sarV HTH-type transcriptional regulator SarV in Staphylococcus aureus

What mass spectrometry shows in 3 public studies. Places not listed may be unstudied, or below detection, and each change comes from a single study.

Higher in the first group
• A549 cell infection environment vs TSB medium [ciprofloxacin-sensitive Staphylococcus aureus (strain NCTC 8325 background)]: 1.6-fold (n=3)
• ciprofloxacin-resistant vs ciprofloxacin-sensitive strain, both in TSB medium [ciprofloxacin-resistant Staphylococcus aureus (strain NCTC 8325 background) vs ciprofloxacin-sensitive Staphylococcus aureus (strain NCTC 8325 background)]: 6-fold (n=3)

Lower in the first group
• crizotinib (0.5x MIC, 2 h) vs untreated [S. aureus Newman cultured in TSB]: 1.9-fold (n=3)
• 3.13 µM I16 vs DMSO, stationary phase [Staphylococcus aureus NCTC 8325 cultures in stationary growth phase]: 1.8-fold (n=3)